Title: Proximity interactome of the RNPS1 RRM domain fused to TurboID in human HEK293 cells

RNPS1 binds the exon junction complex indirectly, through the ASAP and PSAP complexes, and helps prevent mis-splicing. Its RNA recognition motif (RRM) alone can rescue some RNPS1-dependent splicing events. Here the isolated RRM was fused to the biotin ligase TurboID and expressed in HEK293 cells. Biotinylated neighbours were captured on streptavidin and compared with a nuclear-targeted TurboID control.

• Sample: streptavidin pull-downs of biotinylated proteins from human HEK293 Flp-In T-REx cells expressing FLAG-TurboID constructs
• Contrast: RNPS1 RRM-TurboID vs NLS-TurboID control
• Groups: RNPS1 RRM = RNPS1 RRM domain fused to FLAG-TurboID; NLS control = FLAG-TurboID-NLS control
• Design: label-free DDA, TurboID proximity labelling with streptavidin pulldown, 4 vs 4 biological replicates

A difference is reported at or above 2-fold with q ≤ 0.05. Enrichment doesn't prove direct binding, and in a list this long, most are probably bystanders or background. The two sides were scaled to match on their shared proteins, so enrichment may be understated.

Of 1059 proteins tested, 231 were enriched.

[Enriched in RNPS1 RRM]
DPYSL2: 20×, 4/4 agree; POLDIP3: 17×, 4/4 agree; SETD2: 16×, 4/4 agree; EIF4B: 12×, 4/4 agree; SPAG9: 12×, 4/4 agree; ZCCHC3: 9.2×, 4/4 agree; ZFYVE16: 9.1×, 4/4 agree; ACIN1: 8.9×, 4/4 agree; EIF4G1: 8.8×, 4/4 agree; SYNRG: 8.7×, 4/4 agree; ASCC3: 8.5×, 4/4 agree; MAP1B: 8.2×, 4/4 agree.
AHNAK: 8×, 4/4 agree; UPF1: 7.2×, 4/4 agree; BCLAF1: 6.5×, 4/4 agree; THRAP3: 6.5×, 4/4 agree; RBM26: 6.3×, 4/4 agree; NEK9: 5.8×, 4/4 agree; MAP4: 5.5×, 4/4 agree; ZC3H14: 4.7×, 4/4 agree; GPATCH8: 4.7×, 4/4 agree; SERBP1: 4.6×, 4/4 agree; PABPC1: 4.3×, 4/4 agree; FLNA: 4.3×, 4/4 agree.
SAP18: 4.2×, 4/4 agree; RBBP6: 4.1×, 4/4 agree; GSPT1: 3.9×, 4/4 agree; PPP6R3: 3.7×, 4/4 agree; EPB41L2: 3.7×, 4/4 agree; RP9: 3.5×, 4/4 agree; GJA1: 3.5×, 4/4 agree; DDX50: 3.5×, 4/4 agree; GTF3C1: 3.4×, 4/4 agree; H2AC20/H2AC18: 3.3×, 3/3 agree; SHTN1: 3.3×, 4/4 agree; DVL2: 3.1×, 4/4 agree.
ZC3H11A: 3.1×, 4/4 agree; MYO6: 3×, 4/4 agree; MMTAG2: 3×, 4/4 agree; H2AX/H2AC1: 3×, 3/3 agree; SART1: 2.9×, 4/4 agree; KPNB1: 2.9×, 4/4 agree; GTF3C3: 2.8×, 4/4 agree; THOC2: 2.8×, 4/4 agree; RANBP2: 2.8×, 4/4 agree; SPART: 2.7×, 4/4 agree; CEP350: 2.6×, 4/4 agree; MFAP1: 2.5×, 4/4 agree.
PRRC2A: 2.5×, 4/4 agree; BUD13: 2.5×, 4/4 agree; SRPK1: 2.5×, 4/4 agree; KIF11: 2.5×, 4/4 agree; PRP4K: 2.5×, 4/4 agree; EDC3: 2.5×, 4/4 agree; CEP170: 2.5×, 4/4 agree; CDK11A: 2.4×, 4/4 agree; PRPF38A: 2.4×, 4/4 agree; PAICS: 2.4×, 4/4 agree; GEMIN5: 2.4×, 4/4 agree; RANGAP1: 2.4×, 4/4 agree.
CLINT1: 2.3×, 4/4 agree; MYL6: 2.3×, 4/4 agree; U2AF2: 2.3×, 2/2 agree; IK: 2.3×, 4/4 agree; MYO1D: 2.3×, 4/4 agree; SRRM1: 2.3×, 4/4 agree; SRPRA: 2.2×, 4/4 agree; H3C15/H3C1/H3-4/…: 2.2×, 4/4 agree; EIF3C/EIF3CL: 2.2×, 4/4 agree; USP42: 2.1×, 4/4 agree; PAK2: 2.1×, 4/4 agree; MYO5A: 2.1×, 4/4 agree.
CKAP2: 2.1×, 4/4 agree; CORO7: 2.1×, 4/4 agree; EIF3B: 2.1×, 4/4 agree; FLAG-TurboID_RNPS1_FL_WT: 2.1×, 4/4 agree; NSRP1: 2×, 4/4 agree; NKTR: 2×, 4/4 agree.

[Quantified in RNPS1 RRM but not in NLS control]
PNN: 4/4 replicates; CTTN: 4/4 replicates; CD2AP: 4/4 replicates; SARNP: 4/4 replicates; NCBP3: 4/4 replicates; SLU7: 4/4 replicates; SPTAN1: 4/4 replicates; PRRC2C: 4/4 replicates; AMOT: 4/4 replicates; RBMX2: 4/4 replicates; STIM1: 4/4 replicates; SYAP1: 4/4 replicates; C19orf47: 4/4 replicates; UBAP2L: 4/4 replicates; AHCYL1/AHCYL2: 4/4 replicates; SUPT16H: 4/4 replicates.
APBB1: 4/4 replicates; EIF4G2: 4/4 replicates; DOCK7: 4/4 replicates; RPL29: 4/4 replicates; SEPTIN7: 4/4 replicates; AGO2: 4/4 replicates; EIF3G: 4/4 replicates; DPYSL3: 4/4 replicates; TRIM25: 4/4 replicates; TJP1: 4/4 replicates; ATXN2L: 4/4 replicates; EIF4E: 4/4 replicates; PABPC4: 4/4 replicates; CNOT1: 4/4 replicates; G3BP1: 4/4 replicates; HSD17B12: 4/4 replicates.
SCRIB: 4/4 replicates; MRPS31: 4/4 replicates; ERBIN: 4/4 replicates; PEG10: 4/4 replicates; SRPRB: 4/4 replicates; PCM1: 4/4 replicates; ARFGAP1: 4/4 replicates; ZC3H18: 4/4 replicates; ASCC1: 4/4 replicates; STAU1: 4/4 replicates; EIF3A: 4/4 replicates; ASCC2: 4/4 replicates; TLN1: 4/4 replicates; ANKRD28: 4/4 replicates; PEX14: 4/4 replicates; ARHGAP21/ARHGAP23: 4/4 replicates.
LRBA: 4/4 replicates; SEC16A: 4/4 replicates; AHNAK2: 4/4 replicates; KIAA1671: 4/4 replicates; GIGYF2: 4/4 replicates; LARP1: 4/4 replicates; NUDT5: 4/4 replicates; CCDC138: 4/4 replicates; ANKHD1: 4/4 replicates; BUB1B: 4/4 replicates; PPP1R2/PPP1R2B: 4/4 replicates; RPAP3: 4/4 replicates; HDLBP: 4/4 replicates; EZR/MSN/RDX: 4/4 replicates; SEPTIN11: 4/4 replicates; SEPTIN9: 4/4 replicates.
U2AF1: 4/4 replicates; TTF2: 4/4 replicates; DVL3: 4/4 replicates; NUFIP2: 4/4 replicates; EPS15: 4/4 replicates; EPS15L1: 4/4 replicates; AP3S1: 4/4 replicates; DDX41: 4/4 replicates; SCAF1: 4/4 replicates; PTCD3: 4/4 replicates; SYNJ2: 4/4 replicates; PAXBP1: 4/4 replicates; YTHDC2: 4/4 replicates; CNN3: 4/4 replicates; SNX9: 4/4 replicates; AKAP17A: 4/4 replicates.
RTN4: 4/4 replicates; PDLIM5: 4/4 replicates; MTDH: 4/4 replicates; EPB41: 4/4 replicates; WNK1: 4/4 replicates; MAPRE2: 4/4 replicates; DENND6A: 4/4 replicates; LUZP1: 4/4 replicates; AFDN: 4/4 replicates; ABCF1: 4/4 replicates; MAP7D3: 4/4 replicates; PPP6C: 4/4 replicates; ASS1: 4/4 replicates; CCNB1: 4/4 replicates; GAPVD1: 4/4 replicates; XRN1: 4/4 replicates.
SSRP1: 4/4 replicates; TOP2A: 4/4 replicates; SPTBN1: 4/4 replicates; SF3B5: 4/4 replicates; ABR: 4/4 replicates; ESYT1: 4/4 replicates; HMMR: 4/4 replicates; RNPC3: 4/4 replicates; NEK1: 4/4 replicates; HAUS6: 4/4 replicates; LSM12: 4/4 replicates; VIRMA: 4/4 replicates; OCRL: 4/4 replicates; TNRC6B: 4/4 replicates; PKN1: 4/4 replicates; KIF5B: 4/4 replicates.
RALGAPB: 4/4 replicates; ACTR2: 4/4 replicates; CRYBG3: 4/4 replicates; AFF4: 4/4 replicates; RAB2A/RAB2B: 4/4 replicates; RBM33: 4/4 replicates; PKN2: 4/4 replicates; MARCKS: 4/4 replicates; DDX6: 4/4 replicates; UBAP2: 4/4 replicates; CSDE1: 4/4 replicates; PTPN13: 4/4 replicates; PRRC2B: 4/4 replicates; ABRAXAS2: 4/4 replicates; KANK1: 4/4 replicates; SCAMP3: 4/4 replicates.
ABCE1: 4/4 replicates; JCAD: 4/4 replicates; MPRIP: 4/4 replicates; SEC23IP: 4/4 replicates; PHF10: 4/4 replicates; RBMXL1: 4/4 replicates; USP10: 4/4 replicates; SPAG5: 4/4 replicates; SKA3: 4/4 replicates; NDC1: 4/4 replicates; PCNT: 4/4 replicates; AASDHPPT: 4/4 replicates; DDX31: 4/4 replicates; PHAX: 4/4 replicates; KLC1: 4/4 replicates; ENSA: 4/4 replicates.
SDE2: 4/4 replicates; SQSTM1: 4/4 replicates; ALMS1: 4/4 replicates; FLNB: 4/4 replicates; UBE2I: 4/4 replicates; KIF14: 4/4 replicates; EPB41L3: 4/4 replicates; GLUD1/GLUD2: 4/4 replicates; ESF1: 4/4 replicates.

The RRM alone still labels the ASAP/PSAP partners: PNN is detected only with the bait, and ACIN1 and SAP18 are enriched, together with the splicing factor SLU7. The list also holds many cytoplasmic and cytoskeletal proteins, such as EIF4B, EIF4G1, PABPC1, FLNA, MAP1B, SPTAN1 and CTTN. These point to a share of the small fusion protein sampling the cytoplasm.